# Mus musculus Kelch-like protein 22 (Klhl22)

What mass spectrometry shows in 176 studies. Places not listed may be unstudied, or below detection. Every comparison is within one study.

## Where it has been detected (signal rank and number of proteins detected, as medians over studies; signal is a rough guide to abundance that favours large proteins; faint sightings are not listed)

* Pfa1 embryonic fibroblasts; #500 of 1900 (1 study)
* cortico-hippocampal neurons; #1100 of 3800 (1 study)
* mini-oocytes; #1900 of 6000 (1 study)
* lens fiber cells; #1200 of 2300 (1 study)
* skin fibroblasts; #2000 of 5400 (1 study)
* Pfa1 cells; #1700 of 4100 (1 study)
* NIH-3T3 cells; #2400 of 6800 (3 studies, 1700 to 2600)
* MPC3 cells; #1700 of 2500 (1 study)
* somites; #2900 of 7500 (1 study)
* iKras PDAC cells; #2500 of 5100 (1 study)
* hypothalamus; #2900 of 6700 (4 studies, 2700 to 3700)
* MEF cells; #2500 of 5100 (1 study)
* embryonic stem cells; #2900 of 6800 (8 studies, middle half 2300 to 3500)
* anterior presomitic mesoderm; #3100 of 7500 (1 study)
* leukemia stem cells; #2800 of 6100 (2 studies, 470 to 5100)
* hippocampal neurons; #3100 of 7300 (2 studies, 2500 to 3700)
* pancreatic islets; #3300 of 8400 (3 studies, 3200 to 4000)
* pancreatic epithelial cells; #2700 of 5400 (1 study)
* forebrain excitatory neurons; #2500 of 4700 (1 study)
* posterior presomitic mesoderm; #3200 of 7400 (1 study)
* gastruloids; #2900 of 5500 (1 study)
* quadriceps muscle; #2600 of 4200 (2 studies, 2000 to 3100)
* fibroblasts; #3600 of 7900 (1 study)
* hippocampus; #2900 of 5200 (20 studies, middle half 2300 to 3100)
* mIMCD3 cells; #3000 of 5400 (1 study)
* kidney medullary cells; #2600 of 4200 (1 study)
* thalamus; #3900 of 8800 (1 study)
* calvarial osteoblasts; #2900 of 4800 (1 study)
* immortalized bone marrow-derived macrophages; #2900 of 4900 (1 study)
* prefrontal cortex; #3100 of 5600 (4 studies, 2700 to 3500)
* CD8+ T cells; #3700 of 7700 (2 studies, 3500 to 3800)
* muscle stem cells; #3500 of 6900 (1 study)
* gastrocnemius muscle; #2900 of 4700 (2 studies)
* embryonic fibroblasts; #3500 of 6900 (11 studies, middle half 2800 to 4600)
* spinal cord stem cell cultures; #3700 of 7700 (1 study)
* brain; #3300 of 6000 (24 studies, middle half 2500 to 3900)
* retina; #3500 of 6500 (2 studies, 3200 to 3800)
* subcutaneous adipose tissue; #3400 of 6200 (2 studies, 2300 to 4500)
* primary neurons; #4200 of 9200 (1 study)
* gonadal white adipocytes; #3800 of 7600 (1 study)
* Ba/F3 cells; #3200 of 5300 (2 studies, 3100 to 3300)
* BV-2 cells; #3700 of 7100 (2 studies, 3300 to 4100)
* head; #3400 of 5800 (1 study)
* striatum; #3800 of 7200 (4 studies, 2800 to 5300)
* visceral adipose tissue; #3600 of 6400 (2 studies, 2400 to 4800)
* dorsal root ganglion; #4300 of 8800 (2 studies, 3900 to 4700)
* kidney; #3800 of 6800 (5 studies, 3500 to 5300)
* embryo; #3500 of 5700 (1 study)
* cortical neurons; #3600 of 5800 (2 studies, 2800 to 4300)
* cerebral cortex; #4000 of 7000 (5 studies, 2500 to 4600)
* spinal cord neural stem cells; #3500 of 5400 (1 study)
* MIN6 cells; #3600 of 5600 (2 studies, 2000 to 5100)
* LM3 cells; #3600 of 5800 (1 study)
* LLC cells; #3500 of 5500 (1 study)
* skeletal muscle; #3900 of 6600 (2 studies, 2900 to 4800)
* heart; #3700 of 6000 (1 study)
* J774A.1 cells; #3700 of 5900 (1 study)
* pericytes; #3500 of 5000 (1 study)
* thoracic aorta; #4400 of 7900 (1 study)
* B16 cells; #3700 of 5600 (1 study)
* B16-F10 cells; #4300 of 7400 (1 study)
* primary myoblasts; #3900 of 6000 (1 study)
* brown adipose tissue; #3900 of 6100 (3 studies, 3500 to 5400)
* cultured microglia; #4200 of 7000 (1 study)
* cerebellum; #4000 of 6300 (4 studies, 3900 to 4100)
* bEnd.3 cells; #3800 of 5600 (1 study)
* ML-1 cells; #4300 of 7000 (1 study)
* cortical astrocytes; #4200 of 6500 (1 study)
* liver; #4800 of 8400 (4 studies, 4700 to 5700)
* CD4+ T cells; #4100 of 6100 (1 study)
* epididymal white adipose tissue; #4400 of 6700 (2 studies, 3800 to 4900)
* IMG microglial cells; #4800 of 7800 (2 studies, 4300 to 5300)
* kidney tubules; #4400 of 6600 (1 study)
* cardiac outflow tract; #4300 of 6200 (1 study)
* hepatoma cells; #5200 of 8600 (1 study)
* lung; #5200 of 8200 (4 studies, 3300 to 5900)
* podocytes; #5000 of 7400 (1 study)
* Hepa 1-6 cells; #5200 of 7800 (1 study)
* embryo head; #5100 of 7400 (1 study)
* glomeruli; #6100 of 9700 (1 study)

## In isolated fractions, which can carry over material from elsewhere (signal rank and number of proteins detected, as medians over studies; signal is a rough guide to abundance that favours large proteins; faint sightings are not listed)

* brain, pericentric heterochromatin; #810 of 2800 (1 study)

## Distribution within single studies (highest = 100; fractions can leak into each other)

* BV-2 cells 100, cultured microglia 76, microglia 19
* fractions of neural stem cells: cytosol 100, whole 42, nucleus 11

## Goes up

* Compound 27 Elovl1 inhibitor (5 days) vs vehicle [cytoplasmic fraction of bone marrow cells from INR leukemic mice co-cultured with bone marrow endothelial cells]: 1.5-fold (n=3)
* wild-type C. rodentium-attached cells (6 dpi) vs uninfected [EpCAM+ colonic epithelial cells sorted from distal colon of C57BL/6 mice]: 1.6-fold (n=3)
* CRM12 C. rodentium-attached cells (6 dpi) vs uninfected [EpCAM+ colonic epithelial cells sorted from distal colon of C57BL/6 mice]: 1.4-fold (n=3)
* 2i + LIF medium vs serum + LIF medium [46C mouse embryonic stem cells]: 2.3-fold (n=2)
* 10 µM remdesivir vs infected DMSO control [mouse H2.35 liver epithelial cells]: 4.2-fold (n=3)
* Rbm20 R636Q knock-in vs wild type [NP-40 soluble fraction of left ventricles of 14-17 week old mice]: 1.4-fold (n=6)
* ethanol vs untreated, in wild-type cells [mouse kidney medullary (KM) cells]: 2.6-fold (n=3)
* tirapazamine-resistant subline (kept in 5 µM tirapazamine) vs parental line [mouse MH22a hepatoma cells]: 1.5-fold (n=3)
* 4F mini-oocytes (day 21) vs in vivo fully grown oocytes [oocyte-like cells (mini-oocytes) induced in culture from mouse embryonic stem cells vs fully grown oocytes collected from ovaries of mice]: 5.4-fold (n=3)
* 8F mini-oocytes (day 21) vs in vivo fully grown oocytes [oocyte-like cells (mini-oocytes) induced in culture from mouse embryonic stem cells vs fully grown oocytes collected from ovaries of mice]: 7.1-fold (n=3)
* postnatal day 5 vs day 2 [oocytes isolated from mouse ovaries]: 3.4-fold (n=6)
* zygotene vs leptotene spermatocytes [sorted male germ cells from mouse testis]: 3.8-fold (n=3)
* cold (5 °C) vs thermoneutral (30 °C), 3 weeks [subcutaneous white adipose tissue of male C57BL/6J mice]: 1.9-fold (n=5)

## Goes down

* quizartinib (24 h) vs untreated [mouse Ba/F3 cells expressing FLT3-ITD with the insertion in the juxtamembrane domain]: 1.8-fold (n=4)
* midostaurin (100 nM, 24 h) vs untreated [subcellular fractions of mouse Ba/F3 cells expressing FLT3-ITD in the juxtamembrane domain]: quantified only in JMD F2 untreated (n=3)
* DSS colitis day 80 vs healthy [decellularized extracellular matrix of colon from mice]: 1.7-fold (n=5)
* 48 h of epiblast-like cell induction vs untreated [mouse embryonic stem cells (E14TG2a) differentiated towards epiblast-like cells]: 2.4-fold (n=4)
* 72 h of epiblast-like cell induction vs untreated [mouse embryonic stem cells (E14TG2a) differentiated towards epiblast-like cells]: 2.3-fold (n=4)
* serum/LIF steady state vs 2iL ground state [mouse E14Tg2a embryonic stem cells]: 2.5-fold (n=3)
* epiblast-like stem cells (72 h) vs 2iL ground state [mouse E14Tg2a embryonic stem cells]: 2.1-fold (n=3)
* 2iL to serum/LIF for 3 days vs 2iL [mouse E14Tg2a embryonic stem cells]: 1.9-fold (n=3)
* PD0325901 only (CHIR99021 withdrawn) for 1 day vs 2iL [mouse E14Tg2a embryonic stem cells]: 1.7-fold (n=3)
* 48 h vs 0 h [mouse embryonic stem cell-derived gastruloids]: 2.3-fold (n=3)
* 72 h vs 0 h [mouse embryonic stem cell-derived gastruloids]: 3.5-fold (n=3)
* 96 h vs 0 h [mouse embryonic stem cell-derived gastruloids]: 3.6-fold (n=3)
* 120 h vs 0 h [mouse embryonic stem cell-derived gastruloids]: 3.6-fold (n=3)
* 6-AN/Cys@ZIF-8 (24 h) vs untreated [mouse Hepa1-6 hepatoma cells]: 1.7-fold (n=4)
* 4 weeks vs 1 week of age [kidney of C57BL/6J mice]: 2-fold (n=10)
* low arginine vs normal arginine medium, both with GCN2iB [mouse MBEC4 brain microvascular endothelial cells]: 1.6-fold (n=3)
* postnatal day 10 vs day 5 [oocytes isolated from mouse ovaries]: 2.5-fold (n=6)
* postnatal day 15 vs day 10 [oocytes isolated from mouse ovaries]: 2.8-fold (n=6)
* LPS vs untreated, in ROSA control knockout cells [RAW264.7-Dox-Cas9 mouse macrophage cells with Cas9 induced by doxycycline]: 1.5-fold (n=3)

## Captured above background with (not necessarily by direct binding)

* ATG7(2) pull-down vs empty vector pull-down [anti-FLAG pull-downs from Atg7 knockout mouse embryonic fibroblasts]: quantified only in ATG7(2) bait (n=3)
* FLAG-Egr1-uORF pull-down vs NIF control pull-down, without cLTP [anti-FLAG pull-downs from cultured mouse primary neurons]: 4.5-fold (n=3)
* FLAG-Egr1-uORF pull-down vs NIF control pull-down, with 1 h cLTP [anti-FLAG pull-downs from cultured mouse primary neurons]: 4.6-fold (n=3)
* Avi-PLEKHS1 pull-down vs untagged control pull-down, Pten wild type [streptavidin pull-downs from prostate of mice]: 2.6-fold (n=2)
* KLF5 antibody pull-down vs IgG control [anti-KLF5 and control IgG immunoprecipitations from mouse trophoblast stem cells]: 36-fold (n=3)

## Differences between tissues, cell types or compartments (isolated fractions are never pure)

* isolated brain endothelial cells vs full brain tissue [Mus musculus]: 5.1-fold lower (n=4)
* cerebellum vs frontal cortex [Mus musculus]: 1.6-fold lower (n=8)
* kidney vs brain [Mus musculus]: 1.6-fold lower (n=2)
* liver vs brain [Mus musculus]: 1.5-fold lower (n=2)
* nucleus vs whole cell input [mouse neural stem cells]: 3.9-fold lower (n=4)
* nucleus vs cytosol [mouse neural stem cells]: 9.4-fold lower (n=4)

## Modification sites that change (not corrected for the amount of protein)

* T605 phosphorylation (Q99JN2): ruxolitinib and EPO vs EPO alone, wild-type JAK2 [mouse Ba/F3 pro-B cells expressing JAK2]: quantified only in WT RUX+EPO (n=4)
* T605 phosphorylation (Q99JN2): TrkC D240A;D242A knock-in vs wild type [cortex of 4-6 week-old mice]: 1.5-fold lower (n=4)
* T605 phosphorylation (Q99JN2): Fgfr2 lacking exon 18 overexpression vs GFP [mouse NMuMG mammary epithelial cells stably expressing the indicated construct]: 2.2-fold lower (n=4)
* T605 phosphorylation (Q99JN2): Fgfr2 lacking exon 18 vs full-length Fgfr2 [mouse NMuMG mammary epithelial cells stably expressing the indicated construct]: 1.9-fold lower (n=4)
* T605 phosphorylation (Q99JN2): Fgfr2 lacking exon 18 fused to Bicc1 vs full-length Fgfr2 fused to Bicc1 [mouse NMuMG mammary epithelial cells stably expressing the indicated construct]: 3-fold lower (n=3)